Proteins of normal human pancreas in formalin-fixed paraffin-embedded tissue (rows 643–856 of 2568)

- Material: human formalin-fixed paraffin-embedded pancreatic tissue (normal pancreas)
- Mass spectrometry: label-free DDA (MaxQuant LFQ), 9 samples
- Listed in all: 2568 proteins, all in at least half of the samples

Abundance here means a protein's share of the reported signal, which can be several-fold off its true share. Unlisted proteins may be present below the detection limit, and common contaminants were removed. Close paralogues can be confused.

| symbol | protein name | share (%) | found in |
| --- | --- | --- | --- |
| MANF | Mesencephalic astrocyte-derived neurotrophic factor | 0.026 | 9/9 |
| MIF | Macrophage migration inhibitory factor | 0.026 | 9/9 |
| OLA1 | Obg-like ATPase 1 | 0.026 | 9/9 |
| POTEE/POTEI | POTE ankyrin domain family member E | 0.026 | 9/9 |
| FUBP1 | Far upstream element-binding protein 1 | 0.026 | 9/9 |
| IVD | Isovaleryl-CoA dehydrogenase, mitochondrial | 0.026 | 9/9 |
| HSD17B4 | Peroxisomal multifunctional enzyme type 2 | 0.026 | 9/9 |
| WARS1 | Tryptophan--tRNA ligase, cytoplasmic | 0.025 | 9/9 |
| CCDC47 | PAT complex subunit CCDC47 | 0.025 | 9/9 |
| PDLIM5 |  | 0.025 | 9/9 |
| MCCC1 | Methylcrotonoyl-CoA carboxylase subunit alpha, mitochondrial | 0.025 | 9/9 |
| AK1 | Adenylate kinase isoenzyme 1 | 0.025 | 9/9 |
| LASP1 | LIM and SH3 domain protein 1 | 0.025 | 9/9 |
| APRT | Adenine phosphoribosyltransferase | 0.025 | 9/9 |
| FASN | Fatty acid synthase | 0.025 | 9/9 |
| ANXA3 | Annexin A3 | 0.025 | 9/9 |
| RAB14 | Ras-related protein Rab-14 | 0.025 | 9/9 |
| PHPT1 | 14 kDa phosphohistidine phosphatase | 0.025 | 9/9 |
| DPYSL3 | Dihydropyrimidinase-related protein 3 | 0.025 | 9/9 |
| GOT1 | Aspartate aminotransferase, cytoplasmic | 0.025 | 9/9 |
| KCTD14 | BTB/POZ domain-containing protein KCTD14 | 0.025 | 9/9 |
| SEC13 | Protein SEC13 homolog | 0.024 | 9/9 |
| LRBA | Lipopolysaccharide-responsive and beige-like anchor protein | 0.024 | 9/9 |
| ARHGAP1 | Rho GTPase-activating protein 1 | 0.024 | 9/9 |
| QDPR | Dihydropteridine reductase | 0.024 | 9/9 |
| RAB5C | Ras-related protein Rab-5C | 0.024 | 9/9 |
| HSD17B12 | Very-long-chain 3-oxoacyl-CoA reductase | 0.024 | 9/9 |
| YBX1 | Y-box-binding protein 1 | 0.024 | 9/9 |
| CYC1 | Cytochrome c1, heme protein, mitochondrial | 0.024 | 9/9 |
| DLST | Dihydrolipoyllysine-residue succinyltransferase component of 2-oxoglutarate dehydrogenase complex, mitochondrial | 0.024 | 9/9 |
| PSMA5 | Proteasome subunit alpha type-5 | 0.024 | 9/9 |
| ACSS1 | Acetyl-coenzyme A synthetase 2-like, mitochondrial | 0.024 | 9/9 |
| NDUFS2 | NADH dehydrogenase [ubiquinone] iron-sulfur protein 2, mitochondrial | 0.024 | 9/9 |
| ALDH1B1 | Aldehyde dehydrogenase X, mitochondrial | 0.024 | 9/9 |
| XPO1 | Exportin-1 | 0.024 | 9/9 |
| GLO1 | Lactoylglutathione lyase | 0.024 | 9/9 |
| HNRNPUL1 | Heterogeneous nuclear ribonucleoprotein U-like protein 1 | 0.024 | 9/9 |
| PCCA | Propionyl-CoA carboxylase alpha chain, mitochondrial | 0.024 | 9/9 |
| IARS2 | Isoleucine--tRNA ligase, mitochondrial | 0.024 | 9/9 |
| PSMA4 | Proteasome subunit alpha type-4 | 0.024 | 9/9 |
| APMAP | Adipocyte plasma membrane-associated protein | 0.024 | 9/9 |
| TRIM28 | Transcription intermediary factor 1-beta | 0.024 | 9/9 |
| PSMB5 | Proteasome subunit beta type-5 | 0.024 | 9/9 |
| SEC63 | Translocation protein SEC63 homolog | 0.024 | 9/9 |
| AHCYL1 | S-adenosylhomocysteine hydrolase-like protein 1 | 0.024 | 9/9 |
| RAC1/RAC3 | Ras-related C3 botulinum toxin substrate 1 | 0.024 | 9/9 |
| HARS1 | Histidine--tRNA ligase, cytoplasmic | 0.023 | 9/9 |
| ALG5 | Dolichyl-phosphate beta-glucosyltransferase | 0.023 | 9/9 |
| SUCLA2 | Succinyl-CoA ligase subunit beta | 0.023 | 9/9 |
| PRELP | Prolargin | 0.023 | 9/9 |
| TPST2 | Protein-tyrosine sulfotransferase 2 | 0.023 | 9/9 |
| PPA2 | Inorganic pyrophosphatase 2, mitochondrial | 0.023 | 9/9 |
| CAPZA1 | F-actin-capping protein subunit alpha-1 | 0.023 | 9/9 |
| MAPK1 | Mitogen-activated protein kinase 1 | 0.023 | 9/9 |
| Q9NXW1 | Translationally-controlled tumor protein | 0.023 | 9/9 |
| ARPC4 | Actin-related protein 2/3 complex subunit 4 | 0.023 | 9/9 |
| HUWE1 | E3 ubiquitin-protein ligase HUWE1 | 0.023 | 9/9 |
| DCTN2 | Dynactin subunit 2 | 0.023 | 9/9 |
| EIF3I | Eukaryotic translation initiation factor 3 subunit I | 0.023 | 9/9 |
| DYNLL2 | Dynein light chain 2, cytoplasmic | 0.023 | 9/9 |
| SOD3 | Extracellular superoxide dismutase [Cu-Zn] | 0.023 | 9/9 |
| NIBAN2 | Protein Niban 2 | 0.023 | 9/9 |
| TRAP1 | Heat shock protein 75 kDa, mitochondrial | 0.023 | 9/9 |
| MTCH2 | Mitochondrial carrier homolog 2 | 0.023 | 9/9 |
| RPL38 | Large ribosomal subunit protein eL38 | 0.023 | 9/9 |
| EIF4H | Eukaryotic translation initiation factor 4H | 0.023 | 9/9 |
| KHSRP | Far upstream element-binding protein 2 | 0.023 | 9/9 |
| EIF3F | Eukaryotic translation initiation factor 3 subunit F | 0.023 | 9/9 |
| USP5 | Ubiquitin carboxyl-terminal hydrolase 5 | 0.023 | 9/9 |
| PACSIN2 | Protein kinase C and casein kinase substrate in neurons protein 2 | 0.022 | 9/9 |
| CALU | Calumenin | 0.022 | 9/9 |
| SRP54 | Signal recognition particle subunit SRP54 | 0.022 | 9/9 |
| ENPP1 | Ectonucleotide pyrophosphatase/phosphodiesterase family member 1 | 0.022 | 9/9 |
| SLC25A1 | Tricarboxylate transport protein, mitochondrial | 0.022 | 9/9 |
| UBE2V1 | Ubiquitin-conjugating enzyme E2 variant 1 | 0.022 | 9/9 |
| TM9SF2 | Transmembrane 9 superfamily member 2 | 0.022 | 9/9 |
| TICAM2/TMED7 | TIR domain-containing adapter molecule 2 | 0.022 | 9/9 |
| CLIC1 | Chloride intracellular channel protein 1 | 0.022 | 9/9 |
| SF3B3 | Splicing factor 3B subunit 3 | 0.022 | 9/9 |
| ESD | S-formylglutathione hydrolase | 0.022 | 9/9 |
| LCP1 | Plastin-2 | 0.022 | 9/9 |
| MARCKS | Myristoylated alanine-rich C-kinase substrate | 0.022 | 9/9 |
| PSMD5 | 26S proteasome non-ATPase regulatory subunit 5 | 0.022 | 9/9 |
| SLC4A1 | Band 3 anion transport protein | 0.022 | 9/9 |
| COL1A1 |  | 0.022 | 9/9 |
| TPP1 | Tripeptidyl-peptidase 1 | 0.022 | 9/9 |
| PSMD11 | 26S proteasome non-ATPase regulatory subunit 11 | 0.021 | 9/9 |
| TUBA1A/TUBA3D/TUBA3C/… | Tubulin alpha-1A chain | 0.021 | 9/9 |
| MAT1A | S-adenosylmethionine synthase isoform type-1 | 0.021 | 9/9 |
| PSMB6 | Proteasome subunit beta type-6 | 0.021 | 9/9 |
| FKBP4 | Peptidyl-prolyl cis-trans isomerase FKBP4 | 0.021 | 9/9 |
| DNAJC3 | DnaJ homolog subfamily C member 3 | 0.021 | 9/9 |
| PSMD1 | 26S proteasome non-ATPase regulatory subunit 1 | 0.021 | 9/9 |
| SERPINC1 | Antithrombin-III | 0.021 | 9/9 |
| LAMA5 | Laminin subunit alpha-5 | 0.021 | 9/9 |
| EHD2 | EH domain-containing protein 2 | 0.021 | 9/9 |
| SEC24C | Protein transport protein Sec24C | 0.021 | 9/9 |
| IPO5 | Importin-5 | 0.021 | 9/9 |
| NAGK | N-acetyl-D-glucosamine kinase | 0.021 | 9/9 |
| IMPDH2 | Inosine-5'-monophosphate dehydrogenase 2 | 0.021 | 9/9 |
| GNMT | Glycine N-methyltransferase | 0.021 | 9/9 |
| GMPPA | Mannose-1-phosphate guanylyltransferase regulatory subunit alpha | 0.021 | 9/9 |
| DAD1 | Dolichyl-diphosphooligosaccharide--protein glycosyltransferase subunit DAD1 | 0.021 | 9/9 |
| SLC4A4 | Electrogenic sodium bicarbonate cotransporter 1 | 0.021 | 9/9 |
| SRSF7 | Serine/arginine-rich splicing factor 7 | 0.021 | 9/9 |
| EMILIN1 | EMILIN-1 | 0.021 | 9/9 |
| COL14A1 | Collagen alpha-1(XIV) chain | 0.02 | 9/9 |
| PCBD1 | Pterin-4-alpha-carbinolamine dehydratase | 0.02 | 9/9 |
| ATP5PD | ATP synthase peripheral stalk subunit d, mitochondrial | 0.02 | 9/9 |
| TUBB8/TUBB8B | Tubulin beta-8 chain | 0.02 | 9/9 |
| EIF2S2 | Eukaryotic translation initiation factor 2 subunit 2 | 0.02 | 9/9 |
| PSAP | Prosaposin | 0.02 | 9/9 |
| YWHAG | 14-3-3 protein gamma | 0.02 | 9/9 |
| PLS3 | Plastin-3 | 0.02 | 9/9 |
| RTN4 | Reticulon-4 | 0.02 | 9/9 |
| COL1A2 | Collagen alpha-2(I) chain | 0.02 | 9/9 |
| SEPTIN11 | Septin-11 | 0.02 | 9/9 |
| AP3D1 | AP-3 complex subunit delta-1 | 0.02 | 9/9 |
| RNASE1 | Ribonuclease pancreatic | 0.02 | 9/9 |
| ATP5F1D | ATP synthase F(1) complex subunit delta, mitochondrial | 0.02 | 9/9 |
| OSTC | Oligosaccharyltransferase complex subunit OSTC | 0.02 | 8/9 |
| HMGCS2 | Hydroxymethylglutaryl-CoA synthase, mitochondrial | 0.02 | 8/9 |
| PGLS | 6-phosphogluconolactonase | 0.02 | 9/9 |
| DKFZp686E23209 | Ig-like domain-containing protein | 0.02 | 9/9 |
| NID2 | Nidogen-2 | 0.02 | 9/9 |
| HNRNPF | Heterogeneous nuclear ribonucleoprotein F | 0.02 | 9/9 |
| DNPEP | Aspartyl aminopeptidase | 0.02 | 9/9 |
| CPNE3 | Copine-3 | 0.02 | 9/9 |
| AIMP1 | Aminoacyl tRNA synthase complex-interacting multifunctional protein 1 | 0.019 | 9/9 |
| PPP1R7 | Protein phosphatase 1 regulatory subunit 7 | 0.019 | 9/9 |
| RUVBL2 | RuvB-like 2 | 0.019 | 9/9 |
| RPL39P5/RPL39 | Putative ribosomal protein eL39-like 5 | 0.019 | 9/9 |
| ERLIN2 | Erlin-2 | 0.019 | 9/9 |
| SRI | Sorcin | 0.019 | 9/9 |
| AGRN | Agrin | 0.019 | 9/9 |
| ATP1B1 | Sodium/potassium-transporting ATPase subunit beta-1 | 0.019 | 9/9 |
| PSMB2 | Proteasome subunit beta type-2 | 0.019 | 9/9 |
| DLAT | Dihydrolipoyllysine-residue acetyltransferase component of pyruvate dehydrogenase complex, mitochondrial | 0.019 | 9/9 |
| PSMC5 | 26S proteasome regulatory subunit 8 | 0.019 | 9/9 |
| PSMD3 | 26S proteasome non-ATPase regulatory subunit 3 | 0.019 | 9/9 |
| ESYT1 | Extended synaptotagmin-1 | 0.019 | 9/9 |
| TPD52 | Tumor protein D52 | 0.019 | 9/9 |
| RPS27L | Ribosomal protein eS27-like | 0.019 | 9/9 |
| CARS1 | Cysteine--tRNA ligase, cytoplasmic | 0.019 | 9/9 |
| NAPA | Alpha-soluble NSF attachment protein | 0.019 | 9/9 |
| MAOB | Amine oxidase [flavin-containing] B | 0.019 | 9/9 |
| COL4A2 | Collagen alpha-2(IV) chain | 0.019 | 9/9 |
| PRPS1 | Ribose-phosphate pyrophosphokinase 1 | 0.019 | 9/9 |
| TRAM1 | Translocating chain-associated membrane protein 1 | 0.019 | 9/9 |
| AK3 | GTP:AMP phosphotransferase AK3, mitochondrial | 0.019 | 9/9 |
| CTTN | Src substrate cortactin | 0.019 | 9/9 |
| DPM1 | Dolichol-phosphate mannosyltransferase subunit 1 | 0.019 | 9/9 |
| DPP7 | Dipeptidyl peptidase 2 | 0.019 | 9/9 |
| RBM14 | RNA-binding protein 14 | 0.019 | 9/9 |
| AP3B1 | AP-3 complex subunit beta-1 | 0.019 | 9/9 |
| PSMC6 | 26S proteasome regulatory subunit 10B | 0.019 | 9/9 |
| RTRAF | RNA transcription, translation and transport factor protein | 0.019 | 9/9 |
| FKBP1A | Peptidyl-prolyl cis-trans isomerase FKBP1A | 0.019 | 9/9 |
| CYB5R1 | NADH-cytochrome b5 reductase 1 | 0.019 | 9/9 |
| HIBADH | 3-hydroxyisobutyrate dehydrogenase, mitochondrial | 0.019 | 9/9 |
| VTN | Vitronectin | 0.019 | 9/9 |
| AKR1C3 | Aldo-keto reductase family 1 member C3 | 0.019 | 9/9 |
| EHD4 | EH domain-containing protein 4 | 0.019 | 9/9 |
| ATP6V1B2 | V-type proton ATPase subunit B, brain isoform | 0.019 | 9/9 |
| TMED2 | Transmembrane emp24 domain-containing protein 2 | 0.019 | 9/9 |
| CTH | Cystathionine gamma-lyase | 0.019 | 9/9 |
| COL4A1 | Collagen alpha-1(IV) chain | 0.019 | 9/9 |
| ETFDH | Electron transfer flavoprotein-ubiquinone oxidoreductase, mitochondrial | 0.019 | 9/9 |
| RPL37A | Large ribosomal subunit protein eL43 | 0.018 | 9/9 |
| CDH1 | Cadherin-1 | 0.018 | 9/9 |
| TMEM205 | Transmembrane protein 205 | 0.018 | 9/9 |
| CDC42 | Cell division control protein 42 homolog | 0.018 | 9/9 |
| ALDH3A2 | Aldehyde dehydrogenase family 3 member A2 | 0.018 | 9/9 |
| LAMB1 | Laminin subunit beta-1 | 0.018 | 9/9 |
| ACTR1A | Alpha-centractin | 0.018 | 9/9 |
| Q86U75 |  | 0.018 | 9/9 |
| EFTUD2 | 116 kDa U5 small nuclear ribonucleoprotein component | 0.018 | 9/9 |
| TMSB4X | Thymosin beta-4 | 0.018 | 7/9 |
| CYFIP1 | Cytoplasmic FMR1-interacting protein 1 | 0.018 | 9/9 |
| PMM2 | Phosphomannomutase 2 | 0.018 | 9/9 |
| DHX15 | ATP-dependent RNA helicase DHX15 | 0.018 | 9/9 |
| PSMC2 | 26S proteasome regulatory subunit 7 | 0.018 | 9/9 |
| TKFC | Triokinase/FMN cyclase | 0.018 | 9/9 |
| TSN | Translin | 0.018 | 9/9 |
| SCRN1 | Secernin-1 | 0.018 | 9/9 |
| GSTK1 | Glutathione S-transferase kappa 1 | 0.018 | 9/9 |
| RPL28 | Large ribosomal subunit protein eL28 | 0.018 | 9/9 |
| CUZD1 | CUB and zona pellucida-like domain-containing protein 1 | 0.018 | 9/9 |
| DCXR | L-xylulose reductase | 0.018 | 9/9 |
| HEBP1 | Heme-binding protein 1 | 0.018 | 9/9 |
| SNRPD1 | Small nuclear ribonucleoprotein Sm D1 | 0.018 | 9/9 |
| MYDGF | Myeloid-derived growth factor | 0.018 | 9/9 |
| PSMD6 | 26S proteasome non-ATPase regulatory subunit 6 | 0.018 | 9/9 |
| EFHD2 | EF-hand domain-containing protein D2 | 0.018 | 9/9 |
| PSMA3 | Proteasome subunit alpha type-3 | 0.017 | 9/9 |
| HNRNPUL2 | Heterogeneous nuclear ribonucleoprotein U-like protein 2 | 0.017 | 9/9 |
| GART | Trifunctional purine biosynthetic protein adenosine-3 | 0.017 | 9/9 |
| SPCS1 | Signal peptidase complex subunit 1 | 0.017 | 9/9 |
| PDXDC1 | Pyridoxal-dependent decarboxylase domain-containing protein 1 | 0.017 | 9/9 |
| GLS | Glutaminase kidney isoform, mitochondrial | 0.017 | 9/9 |
| MPST | 3-mercaptopyruvate sulfurtransferase | 0.017 | 9/9 |
| PGM2 | Phosphopentomutase | 0.017 | 9/9 |
| CORO1B | Coronin-1B | 0.017 | 9/9 |
| CHDH | Choline dehydrogenase, mitochondrial | 0.017 | 9/9 |
| SLC25A13 | Electrogenic aspartate/glutamate antiporter SLC25A13, mitochondrial | 0.017 | 9/9 |
| SCLY | Selenocysteine lyase | 0.017 | 9/9 |
| PSMC4 | 26S proteasome regulatory subunit 6B | 0.017 | 9/9 |
| LARP1 | La-related protein 1 | 0.017 | 9/9 |
| UQCRFS1/UQCRFS1P1 | Cytochrome b-c1 complex subunit Rieske, mitochondrial | 0.017 | 9/9 |
| YWHAH | 14-3-3 protein eta | 0.017 | 9/9 |
| PSMA2 | Proteasome subunit alpha type-2 | 0.017 | 9/9 |
| TPT1 | Translationally-controlled tumor protein | 0.017 | 9/9 |
| SRSF1 | Serine/arginine-rich splicing factor 1 | 0.017 | 9/9 |
| FAM120A | Constitutive coactivator of PPAR-gamma-like protein 1 | 0.017 | 9/9 |